Title: Caenorhabditis elegans rpl-28, Large ribosomal subunit protein eL28

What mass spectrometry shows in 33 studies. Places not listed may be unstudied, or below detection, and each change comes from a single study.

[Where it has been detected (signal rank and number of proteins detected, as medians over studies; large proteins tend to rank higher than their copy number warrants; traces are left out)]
- adult worm | rank 13 of 2100 (1 study)
- gravid adult | rank 57 of 3400 (1 study)
- germline | rank 28 of 720 (1 study)
- whole body | rank 86 of 5100 (8 studies, middle half 30 to 140)
- whole worm | rank 57 of 1400 (1 study)
- whole animal | rank 120 of 4700 (4 studies, 54 to 1000)
- L4 larva | rank 110 of 3800 (2 studies, 31 to 180)
- young adult | rank 210 of 4900 (3 studies, 70 to 970)
- gonad | rank 170 of 2500 (1 study)
- whole organism | rank 320 of 4100 (6 studies, 64 to 1300)
- larva | rank 380 of 3300 (1 study)
- intestine | rank 510 of 2100 (1 study)
- embryo | rank 480 of 1900 (1 study)
- dauer larva | rank 880 of 3100 (1 study)

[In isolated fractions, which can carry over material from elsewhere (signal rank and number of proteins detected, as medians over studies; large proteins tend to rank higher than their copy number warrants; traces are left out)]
- L4 larva, mitochondria | rank 22 of 5900 (1 study)
- whole animal, polysomes | rank 60 of 2900 (1 study)
- whole animal, insoluble fraction | rank 170 of 3900 (1 study)
- whole-animal lysate, insoluble fraction | rank 150 of 2700 (1 study)
- whole-animal lysate, soluble fraction | rank 360 of 4000 (1 study)
- larva, soluble fraction | rank 170 of 790 (1 study)

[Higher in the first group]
- whole daf-2(e1370) mutant Caenorhabditis elegans larvae | L3 larvae (exiting dauer) vs dauer larvae | 4-fold (n=3)
- soluble fraction of lysate from non-synchronized hsp-17 deletion Caenorhabditis elegans heated at 37 °C | added Sip1 vs no added chaperone | 1.6-fold (n=4)
- insoluble fraction of lysate from non-synchronized hsp-17 deletion Caenorhabditis elegans heated at 37 °C | added Hsp16.2 vs no added chaperone | 2.7-fold (n=4)

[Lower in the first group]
- single whole adult Caenorhabditis elegans worms | adult day 10 vs adult day 1 | 4.9-fold (n=10)
- single whole adult Caenorhabditis elegans worms | adult day 5 vs adult day 1 | 5.5-fold (n=11)
- insoluble protein aggregates from Caenorhabditis elegans | day 6 vs day 0, wild type | 1.6-fold (n=3)
- insoluble fraction of lysate from non-synchronized hsp-17 deletion Caenorhabditis elegans heated at 37 °C | added Sip1 vs no added chaperone | 1.9-fold (n=4)
- whole adult C. elegans worms | day 5 vs day 1 of adulthood, wild type | 4.8-fold (n=4)
- whole adult C. elegans worms | day 15 vs day 1 of adulthood, wild type | 12-fold (n=4)
- whole wild-type Caenorhabditis elegans worms grown on E. coli | metformin (100 mM) vs untreated, in wild-type worms | 2.5-fold (n=3)

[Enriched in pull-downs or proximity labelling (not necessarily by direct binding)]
- TurboID proximity-labelling pull-downs from adult Caenorhabditis elegans | TurboID::PRG-1 pull-down vs TurboID::PIE-1 3'UTR control | 2.5-fold (n=3)

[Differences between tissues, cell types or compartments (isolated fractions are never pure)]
- Caenorhabditis elegans | gonad vs intestine, single-worm tissue | 3-fold higher (n=6)
- Caenorhabditis elegans | gonad vs intestine, tissue pooled from five worms | 1.7-fold lower (n=4)